Hsp90 chaperone protein kinase-targeting subunit (CTHT_0026190), Chaetomium thermophilum

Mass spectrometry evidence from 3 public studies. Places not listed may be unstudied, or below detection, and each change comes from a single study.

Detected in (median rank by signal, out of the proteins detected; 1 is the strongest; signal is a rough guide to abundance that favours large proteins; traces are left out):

  mycelium; rank 220 of 3700 (1 study)
  cultured cells; rank 350 of 5000 (1 study)

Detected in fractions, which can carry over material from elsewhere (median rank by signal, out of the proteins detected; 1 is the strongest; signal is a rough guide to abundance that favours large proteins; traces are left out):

  cultured cells, high-molecular-weight SEC fractions; rank 500 of 3000 (1 study)